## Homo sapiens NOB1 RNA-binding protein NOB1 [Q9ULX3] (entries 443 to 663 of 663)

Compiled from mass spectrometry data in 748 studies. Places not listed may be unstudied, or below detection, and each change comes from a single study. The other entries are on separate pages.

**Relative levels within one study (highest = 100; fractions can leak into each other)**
* KOPN-8 cells cell surface 100, BEL-1 cells cell surface 85, EBV B lymphoblastoid cells cell surface 45, BV-173 cells cell surface 25, down to TOM-1 cells cell surface 14
* KG-1 cells 100, SD-1 cells 91, PLB-985 cells 91, SKM-1 cells 86, down to ME-1 cells 35
* A375 cells 100, RPMI-7951 cells 56, SK-MEL-3 cells 55, G-361 cells 44, down to SH-4 cells 41
* KYSE-270 cells 100, SU.86.86 cells 97, TT cells 22, COR-L24 cells 21
* HEK293T cells 100, CAL-33 cells 82, Jurkat cells 76, SK-N-AS cells 32
* HCT116 cells 100, HEK293T cells 59, RPE1 cells 45, U2OS cells 39
* HLE cells 100, HepG2 cells 96, HLF cells 77, HuH-1 cells 61, down to SNU-387 cells 25
* BLM cells 100, K562 cells 84, Jurkat cells 80, A431 cells 76, down to MCF7 cells 28
* PANC-1 cells 100, MIA PaCa-2 cells 93, AsPC-1 cells 85, HPAC cells 73, down to Panc 10.05 cells 31
* HLE cells 100, HepG2 cells 96, HLF cells 76, HuH-1 cells 61, down to SNU-387 cells 24
* ES-2 cells 100, IGROV1 cells 89, JHOC-5 cells 77, A2780 cells 72, down to KURAMOCHI cells 26
* fractions of HEK293T cells: REEP5-positive ER membrane vesicles 100, microsomes 60, whole 55

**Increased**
* primary B cells isolated from human peripheral blood and cultured | EBV infection (2 days) vs uninfected | 2.2x (n=3)
* primary B cells isolated from human peripheral blood and cultured | EBV infection (4 days) vs uninfected | 2.1x (n=3)
* primary B cells isolated from human peripheral blood and cultured | EBV infection (7 days) vs uninfected | 1.8x (n=3)
* human Caco-2 cells | TNFa-mix vs untreated | 2x (n=6)
* primary chronic lymphocytic leukemia B cells from peripheral blood of patients, cultured ex vivo | 48 h after BCR stimulation vs before stimulation | 2.4x (n=6)
* crude chromatin fraction of human HEK293 cells | heat shock vs control | 2x (n=3)
* crude chromatin fraction of human HEK293 cells | heat shock followed by recovery vs control | 1.6x (n=3)
* human iPSC-derived NGN2-induced glial-free excitatory neurons (igNeurons) differentiated from iPSCs | 9 days of differentiation vs undifferentiated iPSCs | 2.2x (n=3)
* human induced pluripotent stem cells 201B7 vs human dermal fibroblasts HDF1388 in culture | iPSC 201B7 vs parental dermal fibroblasts | 2.3x (n=3)
* laser-microdissected inner epidermis (excluding stratum corneum) of human skin biopsies | lesional vs non-lesional skin of psoriasis patients | 1.6x (n=8)
* human K029A melanoma cells | chronic BRAF-inhibitor resistant vs parental, both DMSO-treated | 1.6x (n=3)
* human K562 leukemia cells | CDS2 knockout vs control sgRNA | 1.6x (n=4)
* IL-2 expanded human MAIT cells isolated from blood and cultured | stimulation (anti-CD3/CD28, IL-12, IL-18, 18 h) vs IL-2 only | 2.4x (n=4)
* human induced pluripotent stem cell-derived retinal pigment epithelium monolayers | 12 h after enzymatic dissociation vs undissociated monolayer | 1.7x (n=3)
* human induced pluripotent stem cell-derived retinal pigment epithelium monolayers | 48 h after enzymatic dissociation vs undissociated monolayer | 1.5x (n=3)
* human SW620 colorectal adenocarcinoma cells vs human SW480 colorectal adenocarcinoma cells | SW620 vs SW480 cells | 1.5x (n=3)

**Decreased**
* human 22Rv1 prostate cancer cells | PeS-9 (4 µM, 48 h) vs DMSO vehicle | 1.9x (n=3)
* migrasomes purified from human 786-O renal carcinoma cells | ITM2B knockdown vs control | 2.3x (n=3)
* human A549 cells | PR8 wild-type influenza A virus infection vs mock | 2.1x (n=6)
* human A549 cells | PR8 virus with NS1 F103/M106 infection vs mock | 2.3x (n=6)
* human A673 Ewing sarcoma cells with doxycycline-inducible EWSR1-FLI1 shRNA | doxycycline-induced EWSR1-FLI1 knockdown vs untreated | 1.5x (n=3)
* human ASC/TERT1 adipose-derived mesenchymal stem cells carrying an empty vector | osteogenic induction for 14 days vs growth medium (day 0), mock control cells | 1.9x (n=3)
* human ASC/TERT1 adipose-derived mesenchymal stem cells carrying a control shRNA vector | osteogenic induction for 14 days vs growth medium (day 0), control shRNA cells | 1.5x (n=3)
* chromatin fraction of human BLaER1 cells | 24 h after induction vs uninduced, both DMSO vehicle | 2x (n=3)
* human cerebral organoids derived from stem cells | day 25 vs day 0 of differentiation | 2.1x (n=4)
* human cerebral organoids derived from stem cells | day 43 vs day 0 of differentiation | 2.2x (n=4)
* human cerebral organoids derived from stem cells | day 70 vs day 0 of differentiation | 2.7x (n=4)
* human cerebral organoids derived from stem cells | day 120 vs day 0 of differentiation | 2.8x (n=4)
* differentiated epithelial cells of human colon organoids grown in vitro vs stem cells of human colon organoids grown in vitro | differentiated cells vs stem cells | 1.5x (n=3)
* 10-week cortical organoids differentiated from human induced pluripotent stem cells vs human induced pluripotent stem cells (UCLiOO017-A-1 line) | cortical organoids (IDMA medium) vs undifferentiated iPSCs | quantified only in iPSC (n=3)
* cultured human cells (FamC set) | Torin plus CK2 inhibitor vs Torin alone | 1.3x (n=4)
* cultured human cells | FBL knockdown vs scrambled control, 96 h | 1.3x (n=3)
* human neural stem cells differentiated in culture for 14 days vs human neural stem cells in culture | 14 days of differentiation (PBS) vs undifferentiated | 2.2x (n=3)
* embryoid bodies differentiated from human hi12 iPSCs vs human hi12 induced pluripotent stem cells | embryoid bodies vs iPSCs | 1.5x (n=3)
* embryoid bodies differentiated from human H9 embryonic stem cells vs human H9 embryonic stem cells | embryoid body differentiation vs undifferentiated stem cells | 1.5x (n=3)
* embryoid bodies differentiated from human HS980 embryonic stem cells vs human HS980 embryonic stem cells | embryoid body differentiation vs undifferentiated stem cells | 2x (n=3)
* FACS-sorted erythroid cells from in vitro differentiation of human CD34+ hematopoietic stem and progenitor cells | polychromatophilic stage vs late basophilic stage | 1.7x (n=4)
* FACS-sorted erythroid cells from in vitro differentiation of human CD34+ hematopoietic stem and progenitor cells | orthochromatic stage vs polychromatophilic stage | 1.6x (n=4)
* human GSC456 glioblastoma stem cells | YRDC knockdown vs control knockdown, both in high threonine medium | 1.5x (n=4)
* human HCT116 colorectal cancer cells | miR-497-5p mimic vs negative control mimic | 1.7x (n=3)
* human HEK293 cells | MRPS27 knockout vs wild type | 1.7x (n=4)
* human HEK293 cells | MRPS31 knockout vs wild type | 3x (n=4)
* human HEK293 cells | BI03058451 (1 µM, 24 h) vs DMSO | 1.6x (n=3)
* human HEK293 cells | cycloheximide (100 µg/ml, 24 h) vs DMSO | 1.4x (n=3)
* human HEK293 cells | CC-885 (1 µM, 24 h) vs DMSO | 1.7x (n=3)
* human HEK293 cells | COX6B1 knockout vs wild type | 2x (n=3)
* human HEK293 cells | ATP5F1B knockout vs wild type | 2x (n=3)
* human HEK293 wild-type cells | hypoxia (1% O2, 1 week) vs normoxia (21% O2) | 1.8x (n=3)
* human HEK cells with inducible His-tagged SPG7 | doxycycline-induced SPG7 E409Q vs uninduced (DMSO) | 1.6x (n=5)
* human HEK293T cells | chronic heat stress 39 °C for 4 days vs 37 °C, wild type | 1.7x (n=3)
* human HEK293T cells | chronic heat stress 39 °C for 1 day vs 37 °C, Hsp90α knockout | 2.5x (n=3)
* human HEK293T cells | chronic heat stress 39 °C for 4 days vs 37 °C, Hsp90α knockout | 3x (n=3)
* human HEK293T cells | chronic heat stress 39 °C for 1 day vs 37 °C, Hsp90β knockout | 2.3x (n=3)
* human HEK293T cells | chronic heat stress 39 °C for 4 days vs 37 °C, Hsp90β knockout | 2.7x (n=3)
* human HEK293T cells | DMAC1 knockout vs wild type | 1.9x (n=3)
* human hematopoietic stem cells cultured ex vivo | day 11 vs day 7 of culture | 4.3x (n=4)
* human HL-60 acute myeloid leukemia cells | venetoclax-azacitidine resistant subline vs parental | 1.7x (n=4)
* human HL-60 clone 15 cells | sodium butyrate (0.5 mM, 5 days) vs undifferentiated | 1.9x (n=4)
* human HL-60 clone 15 cells | sodium butyrate plus IL-5 (5 days) vs undifferentiated | 1.7x (n=4)
* human HMC3 microglial cells | narciclasine (24 h) vs DMSO | 1.5x (n=3)
* human HMC3 microglial cells | Torin2 (24 h) vs DMSO | 1.9x (n=3)
* human HT-1080 fibrosarcoma cells | RSL3 vs vehicle (DMSO) | 1.3x (n=3)
* human HT-1080 cells | PSTK knockout vs wild type, both treated with BSO | 1.6x (n=5)
* human HT29 colorectal cancer cells | PHD2 and GSTP1 double knockout vs control | 1.7x (n=3)
* human Huh7.5 hepatoma cells transduced with lentivirus | Zika virus infection vs mock, in empty-vector control cells | 2.7x (n=4)
* human imBMEP-A immortalized bone marrow erythroid progenitor cells | day 7 vs day 0 of differentiation | 9.5x (n=8)
* induced hepatocytes differentiated from human iPSCs in culture vs human induced pluripotent stem cells | induced hepatocytes vs iPSCs, both control | 4.2x (n=5)
* human hiPSC-derived Ngn2-induced neurons vs human hiPSCs | Ngn2-induced neurons (18 days) vs hiPSCs | 3.5x (n=2)
* human iPSC-derived NGN2-induced glutamatergic neurons | differentiation time point 10 vs time point 1 | 4.2x (n=2)
* H9 human embryonic stem cells differentiating into induced neurons by NGN2 induction | day 1 vs day 0 of neuronal differentiation | 1.7x (n=2)
* H9 human embryonic stem cells differentiating into induced neurons by NGN2 induction | day 2 vs day 0 of neuronal differentiation | 2x (n=2)
* H9 human embryonic stem cells differentiating into induced neurons by NGN2 induction | day 4 vs day 0 of neuronal differentiation | 1.8x (n=2)
* H9 human embryonic stem cells differentiating into induced neurons by NGN2 induction | day 6 vs day 0 of neuronal differentiation | 2.1x (n=2); this study has 3 more such comparisons
* human iPSC-derived cells carrying doxycycline-inducible NGN2, cultured feeder-free | day 7 of neuronal induction vs undifferentiated iPSCs | 8.8x (n=3)
* human iPSC-derived cells carrying doxycycline-inducible NGN2, cultured feeder-free | day 14 of neuronal induction vs undifferentiated iPSCs | 5.8x (n=3)
* human iPSC-derived cardiomyocytes | day 60 vs day 5 of maturation, wild type | 3.2x (n=3)
* human iPSC-derived cardiomyocytes | day 60 vs day 5 of maturation, cTnC D65A mutant | 9.9x (n=3)
* human induced pluripotent stem cells differentiated into keratinocytes in culture | day 17 of differentiation vs day 0 | 3.6x (n=5)
* human KOLF2.1J iPSCs differentiated into neurons in culture | day 7 of neuronal differentiation vs undifferentiated iPSCs | 3.3x (n=5)
* human KOLF2.1J iPSCs differentiated into neurons in culture | day 10 of neuronal differentiation vs undifferentiated iPSCs | 5.1x (n=5)
* human KOLF2.1J iPSCs differentiated into neurons in culture | day 14 of neuronal differentiation vs undifferentiated iPSCs | 5x (n=5)
* human KOLF2.1J iPSCs differentiated into neurons in culture | day 21 of neuronal differentiation vs undifferentiated iPSCs | 5.5x (n=5)
* human KOLF2.1J iPSCs differentiated into neurons in culture | day 28 of neuronal differentiation vs undifferentiated iPSCs | 5.4x (n=5)
* human NGN3-inducible iPSC-derived neurons (NGN3m line) differentiated in culture | day 3 vs day 0 of doxycycline-induced NGN3 differentiation | 2.1x (n=3)
* human NGN3-inducible iPSC-derived neurons (NGN3m line) differentiated in culture | day 5 vs day 0 of doxycycline-induced NGN3 differentiation | 2.7x (n=3)
* human Ff-I01 iPSCs differentiated into hepatocyte-like cells in 2D culture | day 9 of differentiation vs day 0 iPSCs | 1.6x (n=3)
* human Ff-I01 iPSCs differentiated into hepatocyte-like cells in 2D culture | day 11 of differentiation vs day 0 iPSCs | 2.1x (n=3)
* human Ff-I01 iPSCs differentiated into hepatocyte-like cells in 2D culture | day 13 of differentiation vs day 0 iPSCs | 3.3x (n=3)
* human Ff-I01 iPSCs differentiated into hepatocyte-like cells in 2D culture | day 17 of differentiation vs day 0 iPSCs | 5.4x (n=2)
* human Ff-I01 iPSCs differentiated into hepatocyte-like cells in 2D culture | day 21 of differentiation vs day 0 iPSCs | 4.3x (n=3)
* human jejunal enteroids derived from adult stem cells | basal-out suspension culture vs Matrigel culture, both in differentiation medium for 6 days | 2.1x (n=4)
* human jejunal enteroids derived from adult stem cells | apical-out suspension culture vs Matrigel culture, both in differentiation medium for 6 days | 3.7x (n=4)
* human K562 cells with SNORD127 gene inactivated | PMA vs untreated, in SNORD127-inactivated cells | 3.2x (n=3)
* human K562 cells with SNORD98 gene inactivated | PMA vs untreated, in SNORD98-inactivated cells | 2.9x (n=4)
* human K562 cells with SNORD91A gene inactivated | PMA vs untreated, in SNORD91A-inactivated cells | 3.7x (n=4)
* human K562 chronic myeloid leukemia cells and their imatinib-resistant derivative ImR | imatinib-resistant ImR vs parental K562, both drug-free | 1.3x (n=4)
* human K562 chronic myeloid leukemia cells and their imatinib-resistant derivative ImR | imatinib vs untreated in K562 | 1.3x (n=4)
* human K562 cells stably transduced with a lentiviral vector | LIN28A overexpression vs empty vector | 1.3x (n=3)
* formalin-fixed paraffin-embedded liver tissue from patients with hepatocellular carcinoma | lymphocyte-rich hepatocellular carcinoma vs adjacent normal tissue | 2.5x (n=13)
* human LNCaP cells grown in charcoal-stripped serum medium | 10 nM R1881 vs ethanol vehicle | 2x (n=3)
* human LUHMES cells differentiated towards neurons in culture | day 15 of differentiation vs day 0, wild type | 6.1x (n=3)
* human MCF10A cells | TGF-β1 (10 days) vs untreated | 1.4x (n=2)
* human MCF-7 breast cancer cells FACS-sorted from 3D spheroids | co-culture with neural progenitor cells vs spheroids alone | 1.4x (n=4)
* human MCF7 breast cancer cells | STARD7 shRNA knockdown vs control shRNA | 2.7x (n=3)
* human MCF7 breast cancer cells | long-term estrogen-deprived (LTED) cells in their own estrogen-free medium vs parental cells in normal medium | 1.8x (n=3)
* human MCF7 breast cancer cells | long-term estrogen deprivation vs parental regular medium | 1.8x (n=3)
* human MDA-MB-231 breast cancer cells | palbociclib (7 days) vs DMSO, in serum-containing medium | 2.1x (n=2)
* human MDA-MB-231 breast cancer cells | palbociclib (7 days) vs DMSO, serum-free medium for the last 24 h | 1.8x (n=3)
* human MDA-MB-231 triple-negative breast cancer cells | radioresistant vs parental (radiosensitive) | 2.1x (n=3)
* human MKL-1 Merkel cell carcinoma cells | TA shRNA knockdown vs wild type (10 days) | 1.8x (n=3)
* human MM.1S multiple myeloma cells | E14 (1 µM, 18 h) vs DMSO | 2x (n=4)
* human MO3.13 oligodendroglial cell line | PMA (96 h) vs untreated | 1.8x (n=3)
* human MO3.13 oligodendroglial cell line | PMA vs untreated | 2.6x (n=3)
* human iPSC-derived patterned motor neurons | differentiation time point 10 vs time point 1 | 3.6x (n=2)
* primary human myotubes differentiated in culture from skeletal muscle myoblasts in serum-free medium | day 10 vs day 1 of differentiation, with IGF1 | 2x (n=4)
* 3D neural stem cell spheroids derived from human SBAD2 iPSCs by neural induction vs human SBAD2 induced pluripotent stem cells | day 21 neural stem cells vs day 0 iPSCs | quantified only in hiPSC D0 (n=5)
* human PANC-1 pancreatic carcinoma cells | vvDD-IL2 vaccinia virus infection vs mock | 1.3x (n=4)
* human PaTu-8902 pancreatic cancer cells | 5 uM brequinar (24 h) vs DMSO | 1.3x (n=3)
* human PaTu-8988T pancreatic cancer cells | 5 uM brequinar (24 h) vs DMSO | 1.6x (n=3)
* human ReNcell neural stem cells differentiated into neurons | day 3 vs day 0 of neuronal induction, 2D culture | 2x (n=2)
* human ReNcell neural stem cells differentiated into neurons | day 8 vs day 0 of neuronal induction, 2D culture | 2.2x (n=2)
* human ReNcell neural stem cells differentiated into neurons | day 18 vs day 0 of neuronal induction, 2D culture | 2x (n=2)
* human ReNcell neural stem cells differentiated into neurons | day 3 vs day 0 of neuronal induction, 3D culture | 1.9x (n=2); this study has 2 more such comparisons
* human RKO colorectal cancer cells | miR-497-5p mimic vs negative control mimic | 1.5x (n=3)
* human RPE1 cells arrested in G1 with palbociclib | palbociclib 6 days vs 2 days | 1.4x (n=3)
* human SEM B-cell acute lymphoblastic leukemia cells carrying an auxin-inducible degron on CTCF | CTCF degradation by IAA (48 h) vs untreated | 1.4x (n=3)
* human SH-SY5Y neuroblastoma cells | retinoic acid (7 days) vs vehicle | quantified only in vehicle 7 d (n=3)
* human SH-SY5Y neuroblastoma cells | differentiated vs undifferentiated, wild type | 1.7x (n=3)
* human SH-SY5Y neuroblastoma cells | retinoic acid in 10% FBS for 6 days vs undifferentiated | 2.3x (n=3)
* human SH-SY5Y neuroblastoma cells | retinoic acid then retinoic acid plus TPA in 10% FBS for 6 days vs undifferentiated | 2.3x (n=3)
* human SH-SY5Y neuroblastoma cells | retinoic acid in 3% FBS for 6 days vs undifferentiated | 2x (n=3)
* human SH-SY5Y neuroblastoma cells | retinoic acid then retinoic acid plus TPA in 3% FBS for 6 days vs undifferentiated | 2.1x (n=3)
* human SH-SY5Y neuroblastoma cells | differentiation for 10 days vs undifferentiated, wild type | 1.6x (n=3)
* human pluripotent stem cells differentiating into cerebral organoids | 8 days vs 0 min of differentiation | 1.4x (n=4)
* human SUM159 breast cancer cells | MZ1-resistant vs parental | 2.1x (n=4)
* human SW1222 colorectal cancer cells | hypoxia vs normoxia, both at pH 7.4 | 1.8x (n=3)
* human SW1222 colorectal cancer cells | hypoxia vs normoxia, both at pH 6.4 | 1.7x (n=3)
* PMA-differentiated human THP-1 macrophages vs human THP-1 cells | PMA-differentiated M0 macrophages vs undifferentiated THP-1 monocytes | 3.3x (n=3)
* human naive pluripotent stem cells differentiated in 2D culture toward trophectoderm | 2% DMSO vs N2B27 medium without DMSO | 1.8x
* human U1 promonocytic cells latently infected with HIV-1 | DON vs untreated | 1.4x (n=3)
* human U1 promonocytic cells latently infected with HIV-1 | DON plus prostratin vs untreated | 1.4x (n=3)
* human U251 glioblastoma cells under continuous temozolomide treatment | temozolomide for 6 days vs untreated | 1.6x (n=5)
* human U251 glioblastoma cells under continuous temozolomide treatment | temozolomide for 10 days vs untreated | 1.6x (n=5)
* human U251 glioblastoma cells under continuous temozolomide treatment | temozolomide for 13 days vs untreated | 1.5x (n=5)
* human U937 promonocytic cells | DON vs untreated | 1.5x (n=3)
* human U937 promonocytic cells | DON plus prostratin vs untreated | 1.4x (n=3)
* human WI-38 fibroblast cells | aging vs control | 3.3x

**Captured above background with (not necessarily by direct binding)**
* anti-HA pull-downs from human A549 cells expressing HA-tagged viral proteins | HA-SARS-CoV ORF9b pull-down vs control pull-down | 3.8x (n=4)
* PhastID proximity-labeling streptavidin pull-downs from human A549 cells | KRAS G12V PhastID pull-down vs no-bait control | 2.7x (n=3)
* pull-downs from cultured human cells | RPS3 pull-down vs control pull-down | quantified only in RPS3 (n=3)
* pull-downs from cultured human cells | RPS3 pull-down vs control pull-down, both with PR20 treatment | quantified only in RPS3 + PR20 (n=3)
* streptavidin bead pull-downs from lysates of differentiated human KM571 muscle cells | LNA phosphorothioate SSO pull-down vs beads alone | quantified only in LNA SSO (n=3)
* streptavidin bead pull-downs from lysates of differentiated human KM571 muscle cells | 2'MOE phosphorothioate SSO pull-down vs beads alone | quantified only in 2'MOE SSO (n=3)
* streptavidin bead pull-downs from lysates of differentiated human KM571 muscle cells | tcDNA phosphorothioate SSO pull-down vs beads alone | quantified only in tcDNA SSO (n=3)
* streptavidin bead pull-downs from lysates of differentiated human KM571 muscle cells | tcDNA TSB-C1 pull-down vs beads alone | quantified only in tcDNA TSB-C1 (n=3)
* streptavidin bead pull-downs from lysates of differentiated human KM571 muscle cells | tcDNA TSB-T3 pull-down vs beads alone | quantified only in tcDNA TSB-T3 (n=3)
* anti-DDX5 immunoprecipitates from human HCT116 cells | DDX5 IP vs IgG IP, mock-infected | quantified only in Mock DDX5 (n=2)
* StrepTactin pull-downs from human HEK293 Flp-In T-REx cells | wild-type FUBI-eS30-StHA pull-down vs HASt-GFP pull-down | quantified only in FUBI-eS30 WT (n=3)
* StrepTactin pull-downs from human HEK293 Flp-In T-REx cells | G73,74A FUBI-eS30-StHA pull-down vs HASt-GFP pull-down | quantified only in G73,74A mutant (n=3)
* StrepTactin pull-downs from human HEK293 Flp-In T-REx cells | G74V FUBI-eS30-StHA pull-down vs HASt-GFP pull-down | quantified only in G74V mutant (n=3)
* anti-FLAG pull-downs from human HEK293 cells stably expressing FLAG-HA-tagged proteins | KAT6A wild-type pull-down vs GFP alone | quantified only in KAT6A wild-type (n=2)
* anti-ADAR1 pull-downs from human Flp-In T-REx 293 cells vs anti-IgG pull-downs from human Flp-In T-REx 293 cells | anti-ADAR1 IP vs IgG IP | quantified only in ADAR1 IP (n=6)
* anti-GFP pull-downs from human HEK293 cells | GFP-NRBP1 pull-down vs wild-type cells (no GFP), both treated with 0.5 M sorbitol for 30 min | 2.4x (n=5, technical repeats)
* pull-downs from the cytoplasmic fraction of DSP-crosslinked human HEK293-F cells | anti-CCT3 IP vs mock IgG IP, cytoplasmic fraction | quantified only in cytoplasm CCT3 (n=4)
* pull-downs from the nuclear fraction of DSP-crosslinked human HEK293-F cells | anti-CCT3 IP vs mock IgG IP, nuclear fraction | quantified only in nucleus CCT3 (n=4)
* streptavidin pull-downs from human HEK293T cells transiently expressing BirA* fusion proteins | HDAC1-BirA* pull-down vs BirA*-NLS | 3.8x (n=3)
* anti-HA pull-downs from FBXO31-knockout human HEK293T cells expressing HA-FBXO31(ΔF-box, D334N) vs FBXO31-knockout human HEK293T cells without HA-tagged bait, anti-HA pull-downs | HA-FBXO31(ΔF-box, D334N) pull-down vs no-bait control, untreated cells | 2.3x (n=3)
* Strep-Tactin XT pull-downs from human HEK293T cell lysate | E6AP-Ub conjugate pull-down vs ubiquitin bait pull-down | quantified only in E6AP-Ub bait (n=3)
* anti-Flag pull-downs from human HEK293T cells | Flag-p62 pull-down vs empty vector pull-down | 40x (n=3)
* anti-FLAG pull-downs from human HEK293T cells | RPS18-9xFLAG pull-down vs parental HEK293T pull-down | 170x (n=4)
* GFP-Trap pull-downs from human hTERT-RPE1 cells stably expressing GFP-WDFY2 vs GFP-Trap pull-downs from human hTERT-RPE1 cells stably expressing GFP | GFP-WDFY2 pull-down vs GFP alone | quantified only in GFP-WDFY2 (n=3)
* BAR pull-downs from human MCF7 cells | ERα BAR vs no-primary-antibody control | 2.2x (n=3)
* anti-V5 pull-downs from human OVCAR5 ovarian cancer cells | V5-CT45 pull-down vs V5 alone | 28x (n=3)
* StcE E447D mucin pull-downs from human SK-BR-3 breast cancer cell lysate vs human SK-BR-3 breast cancer cell lysate | StcE E447D pull-down vs unenriched lysate | 17x (n=3)

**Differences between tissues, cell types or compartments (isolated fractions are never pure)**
* Homo sapiens CD4+ T cells | nucleus vs cytosol, resting cells | 2x lower (n=3)
* Homo sapiens CD4+ T cells | membrane/organelle fraction vs cytosol, resting cells | 1.5x lower (n=3)
* Homo sapiens | cultured fibroblasts vs cultured keratinocytes | 3.3x higher (n=5)
* Homo sapiens | fibroblasts vs iPSCs | 1.9x lower (n=3)
* Homo sapiens | foreskin fibroblasts vs H9 embryonic stem cells | 1.4x lower (n=3)
* Homo sapiens | foreskin fibroblasts vs HS980 embryonic stem cells | 1.4x lower (n=3)
* Homo sapiens foreskin fibroblasts | nuclear vs cytoplasmic fraction, mock-infected | 1.8x lower (n=3)
* Homo sapiens HEK293F cells | nuclear fraction vs cytoplasmic fraction | 5x lower (n=4)
* Homo sapiens | HepG2 cells vs PH5CH hepatocytes | 1.6x higher (n=3)
* Homo sapiens | HLE cells vs PH5CH hepatocytes | 1.5x higher (n=3)
* Homo sapiens | KURAMOCHI vs NIHOVCAR3 cells | 1.8x lower (n=6)
* Homo sapiens | liver sinusoidal endothelial cells vs hepatocytes | 6.1x higher (n=3)
* extracellular vesicles from human MDA-MB-231 breast cancer cells | MoVes vs small EVs | 2.8x lower (n=3)
* Homo sapiens | islets vs exocrine tissue, non-pregnant | 2.1x lower (n=6)
* Homo sapiens | PC3 vs 22RV1 cells, both vehicle controls in full medium | 2.8x higher (n=2)

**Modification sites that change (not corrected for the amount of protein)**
* K56 ubiquitylation (diGly) (Q9ULX3): human SH-SY5Y neuroblastoma cells | FT385 (USP30 inhibitor) vs no inhibitor, both with antimycin A/oligomycin A | 3x lower (n=2)
* S201 phosphorylation (Q9ULX3): human Jurkat T cells | activation for 6 h vs unstimulated | 1.8x lower (n=3)
* S201 phosphorylation (Q9ULX3): mononuclear cells from acute myeloid leukemia patient blood, snap-frozen | overnight delay vs direct processing, both snap-frozen | 8.6x lower (n=2)
* S201 phosphorylation (Q9ULX3): human MIA PaCa-2 pancreatic cancer cells | MRTX1257 (24 h) vs DMSO | 2x lower (n=4)
* S201 phosphorylation (Q9ULX3): human OVCAR5 ovarian cancer cells | cisplatin for 24 h vs untreated, V5-CT45 cells | 1.8x lower (n=4)
* S201 phosphorylation (Q9ULX3): human retinal pigment epithelial cells | okadaic acid vs untreated | 1.4x lower (n=3)
* S201 phosphorylation (Q9ULX3): differentiated human SGBS adipocytes at day 12 | 2 µM rosiglitazone vs solvent control | 2x higher (n=4)
* S201 phosphorylation (Q9ULX3): human SW837 colorectal cancer cells | MRTX1257 (24 h) vs DMSO | 1.4x lower (n=4)
* S201 phosphorylation (Q9ULX3): human SW837 colorectal cancer cells | MRTX1257 (72 h) vs DMSO | 1.5x lower (n=4)
* S325 phosphorylation (Q9ULX3): human BL-2 Burkitt lymphoma cells | 30 min anti-IgM stimulation vs unstimulated, both with DMSO solvent | 1.8x higher (n=2)
* S325 phosphorylation (Q9ULX3): human PANC-1 pancreatic carcinoma cells | vvDD-IL2 vaccinia virus infection vs mock | 1.9x lower (n=4)
* S325 phosphorylation (Q9ULX3): human retinal pigment epithelial cells | USP7 inhibitor (2 h) vs untreated | 2.3x higher (n=3)
* S325 phosphorylation (Q9ULX3): human retinal pigment epithelial cells | USP7 inhibitor (4 h) vs untreated | 3x higher (n=2)
* S325 phosphorylation (Q9ULX3): human retinal pigment epithelial cells | okadaic acid vs untreated | 2.9x higher (n=3)
* S352 phosphorylation (Q9ULX3): human BL-2 Burkitt lymphoma cells | 30 min anti-IgM stimulation vs unstimulated, both with DMSO solvent | 1.5x higher (n=2)
* S352 phosphorylation (Q9ULX3): human skin-derived mast cells cultured from skin | SCF (8 min) vs untreated | quantified only in SCF 8 min (n=3)
* S404 phosphorylation (Q9ULX3): human RPE1 epithelial cells | DYRK1B-SFB overexpression (doxycycline, 36 h) vs DYRK1B control line | 2.2x higher (n=2)
* T210 phosphorylation (Q9ULX3): human retinal pigment epithelial cells | USP7 inhibitor (2 h) vs untreated | 1.4x higher (n=3)
* T210 phosphorylation (Q9ULX3): human retinal pigment epithelial cells | USP7 inhibitor (4 h) vs untreated | 2.5x higher (n=2)
* T210 phosphorylation (Q9ULX3): human retinal pigment epithelial cells | okadaic acid vs untreated | 1.6x higher (n=3)